Protein abundance in in vitro matured mouse MII eggs (vehicle control) [1-286 of 573]

Mouse oocytes were matured in vitro to metaphase II eggs in the presence of DMSO, the vehicle used for the lysosomal inhibitor bafilomycin A1. The zona pellucida was removed before whole eggs were lysed and digested for label-free proteomics. Mature eggs are transcriptionally silent and rely on a large store of maternal proteins laid down during oocyte growth.

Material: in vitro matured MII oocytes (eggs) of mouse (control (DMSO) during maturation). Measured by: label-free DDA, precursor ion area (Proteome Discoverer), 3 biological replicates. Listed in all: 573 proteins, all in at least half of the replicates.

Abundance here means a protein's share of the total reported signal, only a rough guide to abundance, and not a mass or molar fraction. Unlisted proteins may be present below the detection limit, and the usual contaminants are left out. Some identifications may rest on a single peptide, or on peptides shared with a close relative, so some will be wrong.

rank	gene	protein	share (ppm)
1	Padi6	Inactive protein-arginine deiminase type-6	220000
2	Uchl1	Ubiquitin carboxyl-terminal hydrolase isozyme L1	130000
3	Actb	Actin, cytoplasmic 1	39000
4	Prdx1	Peroxiredoxin-1	39000
5	Hsp90aa1	Heat shock protein HSP 90-alpha	34000
6	Nlrp14	NACHT, LRR and PYD domains-containing protein 14	29000
7	Khdc3	KH domain-containing protein 3	28000
8	Eef1a1	Elongation factor 1-alpha 1	20000
9	Uhrf1	E3 ubiquitin-protein ligase UHRF1	18000
10	Pebp1	Phosphatidylethanolamine-binding protein 1	15000
11	Pecr	Peroxisomal trans-2-enoyl-CoA reductase	14000
12	Ywhaz	14-3-3 protein zeta/delta	14000
13	Hsp90b1	Endoplasmin	14000
14	Pdia3	Protein disulfide-isomerase A3	13000
15	Calr	Calreticulin	13000
16	Bpgm	Bisphosphoglycerate mutase	12000
17	Hspa5	Endoplasmic reticulum chaperone BiP	10000
18	Akr1b1	Aldo-keto reductase family 1 member B1	8400
19	Tmem14c	Transmembrane protein 14C	6900
20	G6pdx	Glucose-6-phosphate 1-dehydrogenase X	6600
21	Rdx	Radixin	6100
22	Ckb	Creatine kinase B-type	5800
23	Aldh2	Aldehyde dehydrogenase, mitochondrial	5400
24	Pfn1	Profilin-1	5100
25	Cfl1	Cofilin-1	5000
26	Cryl1	Lambda-crystallin homolog	4700
27	Ywhaq	14-3-3 protein theta	4100
28	Gstm5	Glutathione S-transferase Mu 5	3800
29	Vdac3	Non-selective voltage-gated ion channel VDAC3	3800
30	Oas1d	Inactive 2'-5'-oligoadenylate synthase 1D	3700
31	Eloc	Elongin-C	3400
32	Park7	Parkinson disease protein 7 homolog	3300
33	Nlrp4a	NACHT, LRR and PYD domains-containing protein 4A	3300
34	Spin1	Spindlin-1	3200
35	Nlrp9b	NACHT, LRR and PYD domains-containing protein 9B	3200
36	P4hb	Protein disulfide-isomerase	3100
37	Nudc	Nuclear migration protein nudC	3000
38	Ran	GTP-binding nuclear protein Ran	2900
39	Oas1c	Inactive 2'-5' oligoadenylate synthetase 1C	2800
40	Usp15	Ubiquitin carboxyl-terminal hydrolase 15	2800
41	Cltc	Clathrin heavy chain 1	2700
42	Carhsp1	Calcium-regulated heat stable protein 1	2600
43	Mdh2	Malate dehydrogenase, mitochondrial	2600
44	Dppa5a	Developmental pluripotency-associated protein 5A	2600
45	Gps1	COP9 signalosome complex subunit 1	2600
46	Atp5f1a	ATP synthase F(1) complex subunit alpha, mitochondrial	2400
47	Eno1	Alpha-enolase	2300
48	Acat1	Acetyl-CoA acetyltransferase, mitochondrial	2300
49	Stip1	Stress-induced-phosphoprotein 1	2300
50	Ddb1	DNA damage-binding protein 1	2300
51	Ddx6	Probable ATP-dependent RNA helicase DDX6	2300
52	Eef2	Elongation factor 2	2200
53	Ggct	Gamma-glutamylcyclotransferase	2100
54	Tsc22d1	TSC22 domain family protein 1	2100
55	Arhgdia	Rho GDP-dissociation inhibitor 1	2100
56	Aass	Alpha-aminoadipic semialdehyde synthase, mitochondrial	2000
57	Sugt1	Protein SGT1 homolog	1900
58	Glrx5	Glutaredoxin-related protein 5, mitochondrial	1800
59	Pdcd5	Programmed cell death protein 5	1700
60	Gmds	GDP-mannose 4,6 dehydratase	1700
61	Igf2bp2	Insulin-like growth factor 2 mRNA-binding protein 2	1700
62	Hsp90ab1	Heat shock protein HSP 90-beta	1700
63	Cox4i1	Cytochrome c oxidase subunit 4 isoform 1, mitochondrial	1700
64	Tuba3a	Tubulin alpha-3 chain	1700
65	Hspa9	Stress-70 protein, mitochondrial	1600
66	Mvp	Major vault protein	1600
67	Cisd1	CDGSH iron-sulfur domain-containing protein 1	1600
68	Plaa	Phospholipase A-2-activating protein	1500
69	Ak2	Adenylate kinase 2, mitochondrial	1500
70	Hint1	Adenosine 5'-monophosphoramidase HINT1	1500
71	Cdv3	Protein CDV3	1500
72	Lamp1	Lysosome-associated membrane glycoprotein 1	1400
73	Ywhab	14-3-3 protein beta/alpha	1400
74	Cand1	Cullin-associated NEDD8-dissociated protein 1	1400
75	Fbp1	Fructose-1,6-bisphosphatase 1	1400
76	Sypl1	Synaptophysin-like protein 1	1400
77	Cox6c	Cytochrome c oxidase subunit 6C	1400
78	Wdr1	WD repeat-containing protein 1	1400
79	Slc25a5	ADP/ATP translocase 2	1300
80	Elob	Elongin-B	1300
81	Ccdc6	Coiled-coil domain-containing protein 6	1300
82	Cox7a2	Cytochrome c oxidase subunit 7A2, mitochondrial	1300
83	Ogdh	2-oxoglutarate dehydrogenase complex component E1	1300
84	Dnaja4	DnaJ homolog subfamily A member 4	1300
85	Rab7a	Ras-related protein Rab-7a	1200
86	Apeh	Acylamino-acid-releasing enzyme	1200
87	Slc25a31	ADP/ATP translocase 4	1200
88	Psmf1	Proteasome inhibitor PI31 subunit	1200
89	Pgk1	Phosphoglycerate kinase 1	1200
90	Cox5b	Cytochrome c oxidase subunit 5B, mitochondrial	1200
91	Tkt	Transketolase	1200
92	Pcbp1	Poly(rC)-binding protein 1	1200
93	Naca	Nascent polypeptide-associated complex subunit alpha, muscle-specific form	1200
94	Atox1	Copper transport protein ATOX1	1100
95	Thop1	Thimet oligopeptidase	1100
96	Gda	Guanine deaminase	1100
97	Cct8	T-complex protein 1 subunit theta	1100
98	Gnpda2	Glucosamine-6-phosphate deaminase 2	1100
99	Rab2a	Ras-related protein Rab-2A	1000
100	Akr7a2	Aflatoxin B1 aldehyde reductase member 2	1000
101	Isyna1	Inositol-3-phosphate synthase 1	1000
102	Septin11	Septin-11	1000
103	Cct3	T-complex protein 1 subunit gamma	1000
104	Galm	Galactose mutarotase	1000
105	Daglb	Diacylglycerol lipase-beta	1000
106	Atp6v1a	V-type proton ATPase catalytic subunit A	990
107	Tacc3	Transforming acidic coiled-coil-containing protein 3	990
108	Adk	Adenosine kinase	980
109	Ppp2r1a	Serine/threonine-protein phosphatase 2A 65 kDa regulatory subunit A alpha isoform	980
110	Rad23b	UV excision repair protein RAD23 homolog B	980
111	Pycr3	Pyrroline-5-carboxylate reductase 3	970
112	Kgd4	Alpha-ketoglutarate dehydrogenase component 4	930
113	Marchf5	E3 ubiquitin-protein ligase MARCHF5	930
114	Cct7	T-complex protein 1 subunit eta	930
115	Pafah1b1	Platelet-activating factor acetylhydrolase IB subunit beta	920
116	Phb2	Prohibitin-2	910
117	Cops4	COP9 signalosome complex subunit 4	910
118	Ncl	Nucleolin	890
119	Vdac2	Non-selective voltage-gated ion channel VDAC2	890
120	Ppib	Peptidyl-prolyl cis-trans isomerase B	880
121	Qdpr	Dihydropteridine reductase	870
122	Cct4	T-complex protein 1 subunit delta	860
123	Zar1	Zygote arrest protein 1	850
124	Aifm1	Apoptosis-inducing factor 1, mitochondrial	840
125	Arf3	ADP-ribosylation factor 3	840
126	Wdr82	WD repeat-containing protein 82	830
127	Otulin	Ubiquitin thioesterase otulin	810
128	Cycs	Cytochrome c, somatic	800
129	Immt	MICOS complex subunit Mic60	800
130	Nlrp4b	NACHT, LRR and PYD domains-containing protein 4B	790
131	Phpt1	14 kDa phosphohistidine phosphatase	780
132	Pls1	Plastin-1	760
133	Hsd17b10	3-hydroxyacyl-CoA dehydrogenase type-2	750
134	Rpsa	Small ribosomal subunit protein uS2	750
135	Tubb6	Tubulin beta-6 chain	740
136	Prkcsh	Glucosidase 2 subunit beta	740
137	Eif4e1b	Eukaryotic translation initiation factor 4E type 1B	720
138	Arl8b	ADP-ribosylation factor-like protein 8B	720
139	Kpna2	Importin subunit alpha-1	720
140	Rpn1	Dolichyl-diphosphooligosaccharide--protein glycosyltransferase subunit 1	710
141	Get3	ATPase GET3	700
142	Rpl7a	Large ribosomal subunit protein eL8	690
143	Ppa1	Inorganic pyrophosphatase	680
144	Ubqln1	Ubiquilin-1	670
145	Cops3	COP9 signalosome complex subunit 3	670
146	Mcm6	DNA replication licensing factor MCM6	670
147	Pcbp2	Poly(rC)-binding protein 2	660
148	Ybx3	Y-box-binding protein 3	660
149	Rps18	Small ribosomal subunit protein uS13	660
150	Dcakd	Dephospho-CoA kinase domain-containing protein	660
151	Cyb5r3	NADH-cytochrome b5 reductase 3	650
152	Hnrnpa1	Heterogeneous nuclear ribonucleoprotein A1	650
153	Rack1	Small ribosomal subunit protein RACK1	650
154	Psma5	Proteasome subunit alpha type-5	640
155	Tpd52l2	Tumor protein D54	640
156	Nsfl1c	NSFL1 cofactor p47	630
157	Pafah1b3	Platelet-activating factor acetylhydrolase IB subunit alpha1	630
158	Naxe	NAD(P)H-hydrate epimerase	630
159	Rps9	Small ribosomal subunit protein uS4	630
160	Fahd2a	Oxaloacetate tautomerase Fahd2a, mitochondrial	620
161	Zp3	Zona pellucida sperm-binding protein 3	620
162	Pcbd2	Pterin-4-alpha-carbinolamine dehydratase 2	620
163	Naa50	N-alpha-acetyltransferase 50	620
164	Dlgap4	Disks large-associated protein 4	620
165	Mfn1	Mitofusin-1	610
166	Ddx1	ATP-dependent RNA helicase DDX1	610
167	Idh3a	Isocitrate dehydrogenase [NAD] subunit alpha, mitochondrial	610
168	Glrx3	Glutaredoxin-3	610
169	Dlat	Dihydrolipoyllysine-residue acetyltransferase component of pyruvate dehydrogenase complex, mitochondrial	610
170	Pacsin2	Protein kinase C and casein kinase substrate in neurons protein 2	600
171	Zp2	Zona pellucida sperm-binding protein 2	600
172	Echs1	Enoyl-CoA hydratase, mitochondrial	590
173	Rps23	Small ribosomal subunit protein uS12	590
174	Rps4x	Small ribosomal subunit protein eS4	590
175	Ecpas	Proteasome adapter and scaffold protein ECM29	580
176	Atg16l1	Autophagy-related protein 16-1	580
177	Atp5f1c	ATP synthase F(1) complex subunit gamma, mitochondrial	580
178	Pfdn6	Prefoldin subunit 6	570
179	Cdo1	Cysteine dioxygenase type 1	560
180	Rpl12	Large ribosomal subunit protein uL11	560
181	Copb2	Coatomer subunit beta'	560
182	Arpc4	Actin-related protein 2/3 complex subunit 4	560
183	Ptbp2	Polypyrimidine tract-binding protein 2	560
184	Ube2m	NEDD8-conjugating enzyme Ubc12	560
185	Rpl13	Large ribosomal subunit protein eL13	560
186	Parl	Presenilin-associated rhomboid-like protein, mitochondrial	550
187	Rab21	Ras-related protein Rab-21	550
188	Ap1b1	AP-1 complex subunit beta-1	540
189	Tmed9	Transmembrane emp24 domain-containing protein 9	540
190	Cul4b	Cullin-4B	540
191	Uqcrc2	Cytochrome b-c1 complex subunit 2, mitochondrial	530
192	Rpl22	Large ribosomal subunit protein eL22	530
193	Rpl14	Large ribosomal subunit protein eL14	530
194	Rpl4	Large ribosomal subunit protein uL4	530
195	Atp6v1b2	V-type proton ATPase subunit B, brain isoform	530
196	Rps12	Small ribosomal subunit protein eS12	520
197	Ubfd1	Ubiquitin domain-containing protein UBFD1	520
198	Slc25a4	ADP/ATP translocase 1	520
199	Slbp	Histone RNA hairpin-binding protein	520
200	Rpl21	Large ribosomal subunit protein eL21	510
201	Rars1	Arginine--tRNA ligase, cytoplasmic	510
202	Sec22b	Vesicle-trafficking protein SEC22b	500
203	Rpl3	Large ribosomal subunit protein uL3	500
204	Lsm3	U6 snRNA-associated Sm-like protein LSm3	490
205	Clic4	Chloride intracellular channel protein 4	480
206	Eif2s2	Eukaryotic translation initiation factor 2 subunit 2	480
207	Rhoa	Transforming protein RhoA	470
208	Psmc2	26S proteasome regulatory subunit 7	460
209	Ndufab1	Acyl carrier protein, mitochondrial	450
210	Pgam1	Phosphoglycerate mutase 1	450
211	Dnajc7	DnaJ homolog subfamily C member 7	440
212	Eif2s1	Eukaryotic translation initiation factor 2 subunit 1	440
213	Atl1	Atlastin-1	440
214	Rpl19	Large ribosomal subunit protein eL19	440
215	Fam162a	Protein FAM162A	440
216	Rpl18	Large ribosomal subunit protein eL18	430
217	Vps26a	Vacuolar protein sorting-associated protein 26A	430
218	Mapre2	Microtubule-associated protein RP/EB family member 2	430
219	Atp5mg	ATP synthase F(0) complex subunit g, mitochondrial	430
220	Hibadh	3-hydroxyisobutyrate dehydrogenase, mitochondrial	430
221	Psmb5	Proteasome subunit beta type-5	420
222	Bmp15	Bone morphogenetic protein 15	420
223	Tubb3	Tubulin beta-3 chain	420
224	Tpmt	Thiopurine S-methyltransferase	420
225	Tm9sf2	Transmembrane 9 superfamily member 2	410
226	Pcbd1	Pterin-4-alpha-carbinolamine dehydratase	410
227	Pa2g4	Proliferation-associated protein 2G4	410
228	Rnf25	E3 ubiquitin-protein ligase RNF25	410
229	Apoo	MICOS complex subunit Mic26	410
230	Arf5	ADP-ribosylation factor 5	410
231	Atp5pb	ATP synthase peripheral stalk subunit b, mitochondrial	410
232	Eea1	Early endosome antigen 1	410
233	Rpl10	Large ribosomal subunit protein uL16	400
234	Atp5f1d	ATP synthase F(1) complex subunit delta, mitochondrial	400
235	Sod2	Superoxide dismutase [Mn], mitochondrial	400
236	Clpb	Mitochondrial disaggregase	390
237	Acsl1	Long-chain-fatty-acid--CoA ligase 1	390
238	Adh5	Alcohol dehydrogenase class-3	380
239	Vdac1	Non-selective voltage-gated ion channel VDAC1	380
240	Usp14	Ubiquitin carboxyl-terminal hydrolase 14	380
241	Usp5	Ubiquitin carboxyl-terminal hydrolase 5	380
242	Eif4e3	Eukaryotic translation initiation factor 4E type 3	370
243	Rpl34	Large ribosomal subunit protein eL34	370
244	Txndc17	Thioredoxin domain-containing protein 17	370
245	Psmb1	Proteasome subunit beta type-1	360
246	Mthfd1	C-1-tetrahydrofolate synthase, cytoplasmic	350
247	Micos13	MICOS complex subunit MIC13	350
248	Dnaja3	DnaJ homolog subfamily A member 3, mitochondrial	350
249	Ctps1	CTP synthase 1	350
250	Uqcrc1	Cytochrome b-c1 complex subunit 1, mitochondrial	350
251	Vps35	Vacuolar protein sorting-associated protein 35	340
252	Pdhx	Pyruvate dehydrogenase protein X component, mitochondrial	340
253	Rpl18a	Large ribosomal subunit protein eL20	330
254	Hadha	Trifunctional enzyme subunit alpha, mitochondrial	330
255	Psma2	Proteasome subunit alpha type-2	330
256	Lsm4	U6 snRNA-associated Sm-like protein LSm4	320
257	Gys1	Glycogen [starch] synthase, muscle	320
258	Adsl	Adenylosuccinate lyase	320
259	Rab4a	Ras-related protein Rab-4A	320
260	Psmb6	Proteasome subunit beta type-6	320
261	Mospd2	Motile sperm domain-containing protein 2	320
262	Dcun1d1	DCN1-like protein 1	310
263	Upf1	Regulator of nonsense transcripts 1	310
264	Alg13	UDP-N-acetylglucosamine transferase subunit ALG13	310
265	Cyc1	Cytochrome c1, heme protein, mitochondrial	300
266	Lrrc59	Leucine-rich repeat-containing protein 59	300
267	Glmn	Glomulin	300
268	Ezhip	EZH inhibitory protein	300
269	Copz1	Coatomer subunit zeta-1	300
270	Rragc	Ras-related GTP-binding protein C	300
271	Atl3	Atlastin-3	300
272	Opa1	Dynamin-like GTPase OPA1, mitochondrial	300
273	Acot7	Cytosolic acyl coenzyme A thioester hydrolase	300
274	Khdc1c	KH homology domain-containing protein 1C	290
275	Igf2bp3	Insulin-like growth factor 2 mRNA-binding protein 3	290
276	Pcmt1	Protein-L-isoaspartate(D-aspartate) O-methyltransferase	290
277	Mphosph6	M-phase phosphoprotein 6	290
278	Hnrnpf	Heterogeneous nuclear ribonucleoprotein F	290
279	Etfb	Electron transfer flavoprotein subunit beta	290
280	Nap1l1	Nucleosome assembly protein 1-like 1	290
281	Cnot1	CCR4-NOT transcription complex subunit 1	290
282	Micu2	Calcium uptake protein 2, mitochondrial	290
283	Atp6v1c1	V-type proton ATPase subunit C 1	280
284	Prdx3	Thioredoxin-dependent peroxide reductase, mitochondrial	280
285	Me2	NAD-dependent malic enzyme, mitochondrial	280
286	Psmb7	Proteasome subunit beta type-7	280

The top of the list is dominated by maternal-effect and subcortical maternal complex proteins such as PADI6, NLRP14 and KHDC3, together with the deubiquitinase UCHL1, all known to be extremely abundant in mammalian eggs. Other oocyte-enriched proteins also rank high, including UHRF1, NLRP4A, SPIN1, DPPA5A and the inactive oligoadenylate synthases OAS1C and OAS1D.